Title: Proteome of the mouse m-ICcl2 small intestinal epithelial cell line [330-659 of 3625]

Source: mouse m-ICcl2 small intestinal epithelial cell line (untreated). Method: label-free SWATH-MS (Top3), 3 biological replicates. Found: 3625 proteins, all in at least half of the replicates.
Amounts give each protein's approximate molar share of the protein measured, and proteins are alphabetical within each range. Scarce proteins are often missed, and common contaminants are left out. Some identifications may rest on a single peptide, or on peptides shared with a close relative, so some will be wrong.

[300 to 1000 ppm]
- Acaa2 – 3-ketoacyl-CoA thiolase, mitochondrial
- Acadl – Long-chain specific acyl-CoA dehydrogenase, mitochondrial
- Acadm – Medium-chain specific acyl-CoA dehydrogenase, mitochondrial
- Acads – Short-chain specific acyl-CoA dehydrogenase, mitochondrial
- Acadvl – Very long-chain specific acyl-CoA dehydrogenase, mitochondrial
- Acat1 – Acetyl-CoA acetyltransferase, mitochondrial
- Acot7 – Cytosolic acyl coenzyme A thioester hydrolase
- Acp1 – Low molecular weight phosphotyrosine protein phosphatase
- Actr3 – Actin-related protein 3
- Adh5 – Alcohol dehydrogenase class-3
- Adh7 – All-trans-retinol dehydrogenase [NAD(+)] ADH7
- Adsl – Adenylosuccinate lyase
- Adss2 – Adenylosuccinate synthetase isozyme 2
- Ahsa1 – Activator of 90 kDa heat shock protein ATPase homolog 1
- Ak2 – Adenylate kinase 2, mitochondrial
- Ak3 – GTP:AMP phosphotransferase AK3, mitochondrial
- Akap12 – A-kinase anchor protein 12
- Akr1c13 – Aldo-keto reductase family 1 member C13
- Aldh18a1 – Delta-1-pyrroline-5-carboxylate synthase
- Aldh2 – Aldehyde dehydrogenase, mitochondrial
- Aldh6a1 – Methylmalonate-semialdehyde/malonate-semialdehyde dehydrogenase [acylating], mitochondrial
- Aldob – Fructose-bisphosphate aldolase B
- Anxa6 – Annexin A6
- Ap2a2 – AP-2 complex subunit alpha-2
- Ap2b1 – AP-2 complex subunit beta
- Ap2m1 – AP-2 complex subunit mu
- Api5 – Apoptosis inhibitor 5
- Arpc2 – Actin-related protein 2/3 complex subunit 2
- Arpc3 – Actin-related protein 2/3 complex subunit 3
- Asah1 – Acid ceramidase
- Asns – Asparagine synthetase [glutamine-hydrolyzing]
- Atp1b1 – Sodium/potassium-transporting ATPase subunit beta-1
- Atp2a2 – Sarcoplasmic/endoplasmic reticulum calcium ATPase 2
- Atp5me – ATP synthase F(0) complex subunit e, mitochondrial
- Atp5mg – ATP synthase F(0) complex subunit g, mitochondrial
- Atp5pb – ATP synthase peripheral stalk subunit b, mitochondrial
- Atp5pd – ATP synthase peripheral stalk subunit d, mitochondrial
- Atp5pf – ATP synthase peripheral stalk subunit F6, mitochondrial
- Atp6v1a – V-type proton ATPase catalytic subunit A
- Atp6v1b2 – V-type proton ATPase subunit B, brain isoform
- Bcam – Basal cell adhesion molecule
- Bsg – Basigin
- Bub3 – Mitotic checkpoint protein BUB3
- Bzw1 – eIF5-mimic protein 2
- Bzw2 – eIF5-mimic protein 1
- Cand1 – Cullin-associated NEDD8-dissociated protein 1
- Capn2 – Calpain-2 catalytic subunit
- Capns1 – Calpain small subunit 1
- Caprin1 – Caprin-1
- Capza2 – F-actin-capping protein subunit alpha-2
- Capzb – F-actin-capping protein subunit beta
- Cavin1 – Caveolae-associated protein 1
- Cbr1 – Carbonyl reductase [NADPH] 1
- Cbx3 – Chromobox protein homolog 3
- Cbx5 – Chromobox protein homolog 5
- Cdc42 – Cell division control protein 42 homolog
- Cisd1 – CDGSH iron-sulfur domain-containing protein 1
- Cnpy2 – Protein canopy homolog 2
- Coa3 – Cytochrome c oxidase assembly factor 3 homolog, mitochondrial
- Copa – Coatomer subunit alpha
- Copb2 – Coatomer subunit beta'
- Coro1c – Coronin-1C
- Cox5a – Cytochrome c oxidase subunit 5A, mitochondrial
- Cox6b1 – Cytochrome c oxidase subunit 6B1
- Cox6c – Cytochrome c oxidase subunit 6C
- Cse1l – Exportin-2
- Cstb – Cystatin-B
- Ctnnd1 – Catenin delta-1
- Ctps1 – CTP synthase 1
- Cyb5b – Cytochrome b5 type B
- Cyc1 – Cytochrome c1, heme protein, mitochondrial
- Cyp51a1 – Lanosterol 14-alpha demethylase
- Dad1 – Dolichyl-diphosphooligosaccharide--protein glycosyltransferase subunit DAD1
- Dars1 – Aspartate--tRNA ligase, cytoplasmic
- Dazap1 – DAZ-associated protein 1
- Dbi – Acyl-CoA-binding protein
- Dctn2 – Dynactin subunit 2
- Ddb1 – DNA damage-binding protein 1
- Ddx1 – ATP-dependent RNA helicase DDX1
- Ddx17 – Probable ATP-dependent RNA helicase DDX17
- Ddx6 – Probable ATP-dependent RNA helicase DDX6
- Dhrs1 – Dehydrogenase/reductase SDR family member 1
- Dhx15 – ATP-dependent RNA helicase DHX15
- Dhx9 – ATP-dependent RNA helicase A
- Dpep1 – Dipeptidase 1
- Dstn – Destrin
- Dync1h1 – Cytoplasmic dynein 1 heavy chain 1
- Echs1 – Enoyl-CoA hydratase, mitochondrial
- Eci1 – Enoyl-CoA delta isomerase 1, mitochondrial
- Ecpas – Proteasome adapter and scaffold protein ECM29
- Eftud2 – 116 kDa U5 small nuclear ribonucleoprotein component
- Ehd1 – EH domain-containing protein 1
- Eif3a – Eukaryotic translation initiation factor 3 subunit A
- Eif3b – Eukaryotic translation initiation factor 3 subunit B
- Eif3d – Eukaryotic translation initiation factor 3 subunit D
- Eif3e – Eukaryotic translation initiation factor 3 subunit E
- Eif3f – Eukaryotic translation initiation factor 3 subunit F
- Eif3l – Eukaryotic translation initiation factor 3 subunit L
- Eif4g1 – Eukaryotic translation initiation factor 4 gamma 1
- Eif5a – Eukaryotic translation initiation factor 5A-1
- Eif6 – Eukaryotic translation initiation factor 6
- Elob – Elongin-B
- Eml4 – Echinoderm microtubule-associated protein-like 4
- Eno3 – Beta-enolase
- Enpep – Glutamyl aminopeptidase
- Ephx1 – Epoxide hydrolase 1
- Eprs1 – Bifunctional glutamate/proline--tRNA ligase
- Espn – Espin
- Etfa – Electron transfer flavoprotein subunit alpha, mitochondrial
- Ethe1 – Persulfide dioxygenase ETHE1, mitochondrial
- Fads1 – Acyl-CoA (8-3)-desaturase
- Fads2 – Acyl-CoA 6-desaturase
- Fbl – rRNA 2'-O-methyltransferase fibrillarin
- Fh – Fumarate hydratase, mitochondrial
- Fkbp1a – Peptidyl-prolyl cis-trans isomerase FKBP1A
- Fkbp2 – Peptidyl-prolyl cis-trans isomerase FKBP2
- Fkbp3 – Peptidyl-prolyl cis-trans isomerase FKBP3
- Fkbp5 – Peptidyl-prolyl cis-trans isomerase FKBP5
- Flnc – Filamin-C
- Fscn1 – Fascin
- Fubp1 – Far upstream element-binding protein 1
- G3bp1 – Ras GTPase-activating protein-binding protein 1
- G6pdx – Glucose-6-phosphate 1-dehydrogenase X
- Galk1 – Galactokinase
- Gars1 – Glycine--tRNA ligase
- Ggt1 – Glutathione hydrolase 1 proenzyme
- Glo1 – Lactoylglutathione lyase
- Glod4 – Glyoxalase domain-containing protein 4
- Glrx3 – Glutaredoxin-3
- Gnb2 – Guanine nucleotide-binding protein G(I)/G(S)/G(T) subunit beta-2
- Got1 – Aspartate aminotransferase, cytoplasmic
- Gpi – Glucose-6-phosphate isomerase
- Grpel1 – GrpE protein homolog 1, mitochondrial
- Gsto1 – Glutathione S-transferase omega-1
- H1-1 – Histone H1.1
- H6pd – GDH/6PGL endoplasmic bifunctional protein
- Hadha – Trifunctional enzyme subunit alpha, mitochondrial
- Hadhb – Trifunctional enzyme subunit beta, mitochondrial
- Hdgf – Hepatoma-derived growth factor
- Hic2 – Hypermethylated in cancer 2 protein
- Hk1 – Hexokinase-1
- Hmgb1 – High mobility group protein B1
- Hmgb2 – High mobility group protein B2
- Hnrnpa0 – Heterogeneous nuclear ribonucleoprotein A0
- Hnrnph1 – Heterogeneous nuclear ribonucleoprotein H
- Hnrnpul2 – Heterogeneous nuclear ribonucleoprotein U-like protein 2
- Hsd17b10 – 3-hydroxyacyl-CoA dehydrogenase type-2
- Hsd17b4 – Peroxisomal multifunctional enzyme type 2
- Hspa4l – Heat shock 70 kDa protein 4L
- Hsph1 – Heat shock protein 105 kDa
- Hyou1 – Hypoxia up-regulated protein 1
- Iars1 – Isoleucine--tRNA ligase, cytoplasmic
- Ide – Insulin-degrading enzyme
- Idh3a – Isocitrate dehydrogenase [NAD] subunit alpha, mitochondrial
- Idi1 – Isopentenyl-diphosphate Delta-isomerase 1
- Immt – MICOS complex subunit Mic60
- Impdh2 – Inosine-5'-monophosphate dehydrogenase 2
- Ipo5 – Importin-5
- Ipo7 – Importin-7
- Iqgap1 – Ras GTPase-activating-like protein IQGAP1
- Kars1 – Lysine--tRNA ligase
- Krt7 – Keratin, type II cytoskeletal 7
- Lad1 – Ladinin-1
- Lars1 – Leucine--tRNA ligase, cytoplasmic
- Lasp1 – LIM and SH3 domain protein 1
- Lgals3bp – Galectin-3-binding protein
- Lman2 – Vesicular integral-membrane protein VIP36
- Lmnb1 – Lamin-B1
- M6pr – Cation-dependent mannose-6-phosphate receptor
- Mars1 – Methionine--tRNA ligase, cytoplasmic
- Mcm2 – DNA replication licensing factor MCM2
- Mcm3 – DNA replication licensing factor MCM3
- Mcm4 – DNA replication licensing factor MCM4
- Mcm5 – DNA replication licensing factor MCM5
- Mcm6 – DNA replication licensing factor MCM6
- Mcm7 – DNA replication licensing factor MCM7
- Mrpl12 – Large ribosomal subunit protein bL12m
- Mta2 – Metastasis-associated protein MTA2
- Mtap – S-methyl-5'-thioadenosine phosphorylase
- Mtch2 – Mitochondrial carrier homolog 2
- Mthfd1 – C-1-tetrahydrofolate synthase, cytoplasmic
- Myef2 – Myelin expression factor 2
- Myg1 – MYG1 exonuclease
- Myh14 – Myosin-14
- Myof – Myoferlin
- Nap1l1 – Nucleosome assembly protein 1-like 1
- Ndufa4 – Cytochrome c oxidase subunit NDUFA4
- Ndufs1 – NADH-ubiquinone oxidoreductase 75 kDa subunit, mitochondrial
- Nedd4 – E3 ubiquitin-protein ligase NEDD4
- Nolc1 – Nucleolar and coiled-body phosphoprotein 1
- Nop56 – Nucleolar protein 56
- Nop58 – Nucleolar protein 58
- Npc2 – NPC intracellular cholesterol transporter 2
- Npepps – Puromycin-sensitive aminopeptidase
- Nsdhl – Sterol-4-alpha-carboxylate 3-dehydrogenase, decarboxylating
- Nsf – Vesicle-fusing ATPase
- Nsfl1c – NSFL1 cofactor p47
- Nudc – Nuclear migration protein nudC
- Oat – Ornithine aminotransferase, mitochondrial
- Ogdh – 2-oxoglutarate dehydrogenase complex component E1
- Olfml2b – Olfactomedin-like protein 2B
- Otub1 – Ubiquitin thioesterase OTUB1
- Pacsin2 – Protein kinase C and casein kinase substrate in neurons protein 2
- Pafah1b3 – Platelet-activating factor acetylhydrolase IB subunit alpha1
- Paics – Bifunctional phosphoribosylaminoimidazole carboxylase/phosphoribosylaminoimidazole succinocarboxamide synthetase
- Pcbd1 – Pterin-4-alpha-carbinolamine dehydratase
- Pfdn2 – Prefoldin subunit 2
- Pfkl – ATP-dependent 6-phosphofructokinase, liver type
- Pgls – 6-phosphogluconolactonase
- Pnp – Purine nucleoside phosphorylase
- Ppid – Peptidyl-prolyl cis-trans isomerase D
- Ppp2r1a – Serine/threonine-protein phosphatase 2A 65 kDa regulatory subunit A alpha isoform
- Prdx3 – Thioredoxin-dependent peroxide reductase, mitochondrial
- Prkcsh – Glucosidase 2 subunit beta
- Prmt1 – Protein arginine N-methyltransferase 1
- Prpf19 – Pre-mRNA-processing factor 19
- Prpf8 – Pre-mRNA-processing-splicing factor 8
- Psma1 – Proteasome subunit alpha type-1
- Psma2 – Proteasome subunit alpha type-2
- Psma3 – Proteasome subunit alpha type-3
- Psma5 – Proteasome subunit alpha type-5
- Psma6 – Proteasome subunit alpha type-6
- Psma7 – Proteasome subunit alpha type-7
- Psmb2 – Proteasome subunit beta type-2
- Psmb4 – Proteasome subunit beta type-4
- Psmb5 – Proteasome subunit beta type-5
- Psmb6 – Proteasome subunit beta type-6
- Psmb7 – Proteasome subunit beta type-7
- Psmc1 – 26S proteasome regulatory subunit 4
- Psmc2 – 26S proteasome regulatory subunit 7
- Psmc3 – 26S proteasome regulatory subunit 6A
- Psmc6 – 26S proteasome regulatory subunit 10B
- Psmd12 – 26S proteasome non-ATPase regulatory subunit 12
- Psmd13 – 26S proteasome non-ATPase regulatory subunit 13
- Psmd3 – 26S proteasome non-ATPase regulatory subunit 3
- Psmd4 – 26S proteasome non-ATPase regulatory subunit 4
- Psmd8 – 26S proteasome non-ATPase regulatory subunit 8
- Psph – Phosphoserine phosphatase
- Rab1a – Ras-related protein Rab-1A
- Rab6a – Ras-related protein Rab-6A
- Rabl3 – Rab-like protein 3
- Raly – RNA-binding protein Raly
- Ranbp1 – Ran-specific GTPase-activating protein
- Rars1 – Arginine--tRNA ligase, cytoplasmic
- Rbm3 – RNA-binding protein 3
- Rbm39 – RNA-binding protein 39
- Rdh11 – Retinol dehydrogenase 11
- Rnps1 – RNA-binding protein with serine-rich domain 1
- Rpl28 – Large ribosomal subunit protein eL28
- Rpl29 – Large ribosomal subunit protein eL29
- Rpl37a – Large ribosomal subunit protein eL43
- Rpl39 – Large ribosomal subunit protein eL39
- Rpl9 – Large ribosomal subunit protein uL6
- Rpn2 – Dolichyl-diphosphooligosaccharide--protein glycosyltransferase subunit 2
- Rps17 – Small ribosomal subunit protein eS17
- Rps27a – Ubiquitin-ribosomal protein eS31 fusion protein
- Rtcb – RNA-splicing ligase RtcB homolog
- Rtn3 – Reticulon-3
- Ruvbl1 – RuvB-like 1
- Ruvbl2 – RuvB-like 2
- Sarnp – SAP domain-containing ribonucleoprotein
- Sars1 – Serine--tRNA ligase, cytoplasmic
- Scin – Scinderin
- Scpep1 – Retinoid-inducible serine carboxypeptidase
- Sdha – Succinate dehydrogenase [ubiquinone] flavoprotein subunit, mitochondrial
- Sdhb – Succinate dehydrogenase [ubiquinone] iron-sulfur subunit, mitochondrial
- Sec11a – Signal peptidase complex catalytic subunit SEC11A
- Sec31a – Protein transport protein Sec31A
- Sf3b1 – Splicing factor 3B subunit 1
- Sf3b3 – Splicing factor 3B subunit 3
- Skp1 – S-phase kinase-associated protein 1
- Slc25a11 – Mitochondrial 2-oxoglutarate/malate carrier protein
- Slc25a24 – Mitochondrial adenyl nucleotide antiporter SLC25A24
- Slc3a2 – Amino acid transporter heavy chain SLC3A2
- Snd1 – Staphylococcal nuclease domain-containing protein 1
- Snrnp200 – U5 small nuclear ribonucleoprotein 200 kDa helicase
- Snrnp70 – U1 small nuclear ribonucleoprotein 70 kDa
- Snrpd1 – Small nuclear ribonucleoprotein Sm D1
- Sod2 – Superoxide dismutase [Mn], mitochondrial
- Sptan1 – Spectrin alpha chain, non-erythrocytic 1
- Sptbn1 – Spectrin beta chain, non-erythrocytic 1
- Sri – Sorcin
- Srp9 – Signal recognition particle 9 kDa protein
- Ssb – Lupus La protein homolog
- Ssr1 – Translocon-associated protein subunit alpha
- Ssrp1 – FACT complex subunit SSRP1
- Stmn1 – Stathmin
- Stt3a – Dolichyl-diphosphooligosaccharide--protein glycosyltransferase subunit STT3A
- Sucla2 – Succinate--CoA ligase [ADP-forming] subunit beta, mitochondrial
- Suclg1 – Succinate--CoA ligase [ADP/GDP-forming] subunit alpha, mitochondrial
- Surf4 – Surfeit locus protein 4
- Tars1 – Threonine--tRNA ligase 1, cytoplasmic
- Thada – tRNA (32-2'-O)-methyltransferase regulator THADA
- Thrap3 – Thyroid hormone receptor-associated protein 3
- Timm13 – Mitochondrial import inner membrane translocase subunit Tim13
- Tjp1 – Tight junction protein 1
- Tln1 – Talin-1
- Tm9sf3 – Transmembrane 9 superfamily member 3
- Tmed10 – Transmembrane emp24 domain-containing protein 10
- Tmem33 – Transmembrane protein 33
- Top1 – DNA topoisomerase 1
- Top2a – DNA topoisomerase 2-alpha
- Tpd52l2 – Tumor protein D54
- Tpp2 – Tripeptidyl-peptidase 2
- Tspan8 – Tetraspanin-8
- Ttll12 – Tubulin--tyrosine ligase-like protein 12
- Tuba4a – Tubulin alpha-4A chain
- Tubb4b – Tubulin beta-4B chain
- Tubb6 – Tubulin beta-6 chain
- Twf1 – Twinfilin-1
- Txndc17 – Thioredoxin domain-containing protein 17
- Txnl1 – Thioredoxin-like protein 1
- U2af2 – Splicing factor U2AF 65 kDa subunit
- Ube2m – NEDD8-conjugating enzyme Ubc12
- Ugdh – UDP-glucose 6-dehydrogenase
- Unc79 – Protein unc-79 homolog
- Uqcrb – Cytochrome b-c1 complex subunit 7
- Uqcrc2 – Cytochrome b-c1 complex subunit 2, mitochondrial
- Uqcrfs1 – Cytochrome b-c1 complex subunit Rieske, mitochondrial
- Uqcrq – Cytochrome b-c1 complex subunit 8
- Usp5 – Ubiquitin carboxyl-terminal hydrolase 5
- Usp9x – Ubiquitin carboxyl-terminal hydrolase 9X
- Vapb – Vesicle-associated membrane protein-associated protein B
- Vat1 – Synaptic vesicle membrane protein VAT-1 homolog
- Vcl – Vinculin
- Vdac3 – Non-selective voltage-gated ion channel VDAC3
- Vps35 – Vacuolar protein sorting-associated protein 35
- Wars1 – Tryptophan--tRNA ligase, cytoplasmic
- Wdr1 – WD repeat-containing protein 1
- Ywhag – 14-3-3 protein gamma